Drosophila melanogaster Chitinase-like protein Idgf1 (Idgf1)

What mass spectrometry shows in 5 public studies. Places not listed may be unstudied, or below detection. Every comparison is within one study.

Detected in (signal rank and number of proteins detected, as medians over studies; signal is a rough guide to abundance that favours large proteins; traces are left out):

• prepupa — rank 2000 of 6900 (1 study)
• head — rank 2000 of 5800 (2 studies, 1300 to 2700)

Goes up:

• fat body of third instar Drosophila melanogaster larvae; POLγ exonuclease-deficient mtDNA mutator vs tamas wild-type control: 2.7x (n=4)
• dissected guts of adult female Drosophila melanogaster; P. entomophila infection (16 h) vs uninfected: 2.3x (n=5)
• Drosophila melanogaster prepupae; Lsp2 knockdown vs control: 1.6x (n=6)

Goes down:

• whole third instar Drosophila melanogaster larvae; heterozygous atg2 mutation vs mtDNA mutator alone: 1.6x (n=4)
• whole third instar Drosophila melanogaster larvae; heterozygous dilp1 mutation vs mtDNA mutator alone: 1.5x (n=4)